Saccharomyces cerevisiae ATG27 (Autophagy-related protein 27)

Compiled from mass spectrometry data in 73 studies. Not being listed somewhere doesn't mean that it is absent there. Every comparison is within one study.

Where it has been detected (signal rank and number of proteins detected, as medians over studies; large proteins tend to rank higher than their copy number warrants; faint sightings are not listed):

- colonies [no. 870 of 2500 (1 study)]
- cultured cells [no. 1200 of 3400 (61 studies, middle half 1000 to 1500)]
- meiotic cells [no. 1300 of 2600 (1 study)]

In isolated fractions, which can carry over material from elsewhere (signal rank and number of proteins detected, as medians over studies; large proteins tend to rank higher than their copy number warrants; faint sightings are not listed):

- cultured cells, vacuolar membrane [no. 28 of 2600 (1 study)]
- cultured cells, ER membranes, Elo3 immunoisolation [no. 110 of 2100 (1 study)]
- cultured cells, carbonate-washed membranes [no. 160 of 2900 (1 study)]
- cultured cells, vacuoles [no. 230 of 2000 (3 studies, 97 to 320)]
- cultured cells, crude membranes [no. 440 of 3500 (1 study)]
- cultured cells, 12,000 g pellet [no. 500 of 3600 (1 study)]
- cultured cells, 24,000 g pellet [no. 530 of 3400 (1 study)]
- cultured cells, 6,000 g pellet [no. 630 of 4000 (1 study)]
- cultured cells, insoluble fraction [no. 610 of 3300 (1 study)]
- cultured cells, ER membranes, Rtn1 immunoisolation [no. 440 of 1600 (1 study)]
- cultured cells, 78,000 g pellet [no. 690 of 2800 (1 study)]
- cultured cells, mitochondria [no. 840 of 3500 (2 studies, 650 to 1000)]
- cultured cells, 1,000 g pellet [no. 960 of 3900 (1 study)]
- cultured cells, 3,000 g pellet [no. 980 of 3900 (1 study)]
- cultured cells, nucleus [no. 950 of 3300 (1 study)]

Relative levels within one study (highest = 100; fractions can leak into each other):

- fractions of cultured cells: carbonate-washed membranes 100, ER membranes, Rtn1 immunoisolation 78, crude membranes 47, whole 16
- fractions of cultured cells: 6,000 g pellet 100, 12,000 g pellet 98, 24,000 g pellet 81, 3,000 g pellet 62, down to cytosol 12

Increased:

- 10 h vs 0 h in sporulation medium [diploid SK1 budding yeast cells]: 2.1x (n=3)

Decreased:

- Hsf1 depletion with Msn2/Msn4 deletion vs wild type, at 37 °C for 60 min [Saccharomyces cerevisiae cells]: 2x (n=3)

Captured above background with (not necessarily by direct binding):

- Hsp78-GFP pull-down vs control pull-down [anti-GFP pull-downs from Saccharomyces cerevisiae cells grown in galactose medium]: quantified only in WT Hsp78-GFP (n=4)
- Hsp78-GFP pull-down vs control pull-down, both in rho0 cells [anti-GFP pull-downs from Saccharomyces cerevisiae rho0 cells lacking mitochondrial DNA grown in galactose medium]: quantified only in rho0 Hsp78-GFP (n=4)
- ALFA-tagged Lcb1 lacking transmembrane helix 1 pull-down vs untagged control pull-down [anti-ALFA pull-downs from Saccharomyces cerevisiae cells]: 3.3x (n=3)

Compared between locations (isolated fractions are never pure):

- Elo3-isolated ER membranes vs whole cell lysate [Saccharomyces cerevisiae cells expressing Elo3 bait grown in SCD complete medium]: 10x higher (n=3)
- Rtn1-isolated ER membranes vs whole cell lysate [Saccharomyces cerevisiae cells expressing Rtn1 bait grown in SCD complete medium]: 11x higher (n=3)